## CG12375 (Beta-lactamase-like protein 2 homolog) in Drosophila melanogaster

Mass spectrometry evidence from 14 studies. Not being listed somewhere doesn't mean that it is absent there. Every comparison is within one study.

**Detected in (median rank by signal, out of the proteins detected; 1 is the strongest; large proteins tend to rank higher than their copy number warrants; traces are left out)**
- testis; #920 of 5700 (1 study)
- whole body; #1200 of 3100 (3 studies, 840 to 1400)
- midgut; #840 of 1400 (1 study)
- head; #1500 of 4600 (4 studies, 690 to 2100)
- flight muscle; #1100 of 2200 (1 study)
- preblastoderm embryo extract; #1300 of 2500 (1 study)
- S2R+ cells; #1800 of 4200 (1 study)
- larva; #2100 of 5100 (2 studies, 2000 to 2300)
- prepupa; #4700 of 6900 (1 study)

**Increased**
- fat body of third instar Drosophila melanogaster larvae | POLγ exonuclease-deficient mtDNA mutator vs tamas wild-type control | 1.5-fold (n=4)

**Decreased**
- dissected guts of adult female Drosophila melanogaster | P. entomophila infection (16 h) vs uninfected | 1.8-fold (n=5)